## ZRG8 – Zinc-regulated protein 8 in Saccharomyces cerevisiae

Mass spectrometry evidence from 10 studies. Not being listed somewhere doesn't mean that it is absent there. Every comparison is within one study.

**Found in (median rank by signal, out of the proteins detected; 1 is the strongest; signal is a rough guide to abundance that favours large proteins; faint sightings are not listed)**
* cultured cells; no. 2200 of 3900 (4 studies, 1500 to 3100)

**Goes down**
* whole-cell extract of alpha-factor G1-arrested Saccharomyces cerevisiae cells | Zeocin vs untreated, in arp8 deletion cells | 1.3× (n=3)

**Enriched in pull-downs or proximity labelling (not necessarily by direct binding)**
* anti-GFP pull-downs from rapamycin-treated Saccharomyces cerevisiae cells | eGFP-Atg8 pull-down (wild-type Ede1) vs untagged control | 2.2× (n=4)
* anti-GFP pull-downs from rapamycin-treated Saccharomyces cerevisiae cells | eGFP-Atg8 pull-down (Ede1 AIM mutant) vs untagged control | 2.7× (n=4)

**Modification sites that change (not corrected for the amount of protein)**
* S13 phosphorylation (P40021): Saccharomyces cerevisiae BY4741 cells | starvation vs exponential growth | 3.5× lower (n=2)
* S163 phosphorylation (P40021): Saccharomyces cerevisiae wild-type cells grown in synthetic dextrose complete medium | nitrogen starvation vs exponential growth, wild type | 1.6× higher (n=6)
* S17 phosphorylation (P40021): Saccharomyces cerevisiae BY4741 cells | starvation vs exponential growth | 5.3× lower (n=2)
* S174 phosphorylation (P40021): Saccharomyces cerevisiae wild-type cells grown in synthetic dextrose complete medium | nitrogen starvation vs exponential growth, wild type | 2.1× lower (n=6)
* S221 phosphorylation (P40021): Saccharomyces cerevisiae wild-type cells grown in synthetic dextrose complete medium | nitrogen starvation vs exponential growth, wild type | 1.6× higher (n=6)
* S275 phosphorylation (P40021): Saccharomyces cerevisiae cells grown in SD medium | 8 days of starvation vs exponential growth, both untreated | quantified only in day 8 untreated (n=3)
* S275 phosphorylation (P40021): Saccharomyces cerevisiae wild-type cells grown in synthetic dextrose complete medium | nitrogen starvation vs exponential growth, wild type | 1.5× higher (n=6)
* S275 phosphorylation (P40021): Saccharomyces cerevisiae BY4741 cells | starvation vs exponential growth | 2.2× higher (n=2)
* S354 phosphorylation (P40021): Saccharomyces cerevisiae wild-type cells grown in synthetic dextrose complete medium | nitrogen starvation vs exponential growth, wild type | 1.7× higher (n=6)
* S387 phosphorylation (P40021): Saccharomyces cerevisiae BY4741 cells | starvation vs exponential growth | 11× lower (n=2)
* S403 phosphorylation (P40021): Saccharomyces cerevisiae cells grown in SD medium | 8 days of starvation vs exponential growth, both untreated | 1.8× higher (n=3)
* S403 phosphorylation (P40021): Saccharomyces cerevisiae wild-type cells grown in synthetic dextrose complete medium | nitrogen starvation vs exponential growth, wild type | 1.5× higher (n=6)
* S403 phosphorylation (P40021): Saccharomyces cerevisiae BY4741 cells | starvation vs exponential growth | 2.8× higher (n=2)
* S407 phosphorylation (P40021): Saccharomyces cerevisiae cells grown in synthetic dextrose complete medium | rapamycin for 1 h vs untreated, in npr1 deletion cells | 1.6× higher (n=3)
* S407 phosphorylation (P40021): Saccharomyces cerevisiae BY4741 cells | starvation vs exponential growth | 3× higher (n=2)
* S522 phosphorylation (P40021): Saccharomyces cerevisiae cells grown in synthetic dextrose complete medium | rapamycin for 1 h vs untreated, in npr1 deletion cells | 1.6× higher (n=3)
* S668 phosphorylation (P40021): Saccharomyces cerevisiae wild-type cells grown in synthetic dextrose complete medium | nitrogen starvation vs exponential growth, wild type | 1.7× lower (n=6)
* S670 phosphorylation (P40021): Saccharomyces cerevisiae cells grown in synthetic dextrose complete medium | rapamycin for 1 h vs untreated, in npr1 deletion cells | 1.5× higher (n=3)
* S670 phosphorylation (P40021): Saccharomyces cerevisiae wild-type cells grown in synthetic dextrose complete medium | nitrogen starvation vs exponential growth, wild type | 1.6× lower (n=6)
* S676 phosphorylation (P40021): Saccharomyces cerevisiae cells grown in SD medium | 8 days of starvation vs exponential growth, both untreated | 3.2× lower (n=3)
* S741 phosphorylation (P40021): Saccharomyces cerevisiae wild-type cells grown in synthetic dextrose complete medium | nitrogen starvation vs exponential growth, wild type | 3× higher (n=6)
* S933 phosphorylation (P40021): Saccharomyces cerevisiae wild-type cells grown in synthetic dextrose complete medium | nitrogen starvation vs exponential growth, wild type | 2× lower (n=6)
* S940 phosphorylation (P40021): Saccharomyces cerevisiae wild-type cells grown in synthetic dextrose complete medium | nitrogen starvation vs exponential growth, wild type | 1.8× lower (n=6)
* S989 phosphorylation (P40021): Saccharomyces cerevisiae wild-type cells grown in synthetic dextrose complete medium | nitrogen starvation vs exponential growth, wild type | 1.6× lower (n=6)
* T160 phosphorylation (P40021): Saccharomyces cerevisiae wild-type cells grown in synthetic dextrose complete medium | nitrogen starvation vs exponential growth, wild type | 1.9× higher (n=6)
* T220 phosphorylation (P40021): Saccharomyces cerevisiae wild-type cells grown in synthetic dextrose complete medium | nitrogen starvation vs exponential growth, wild type | 1.7× higher (n=6)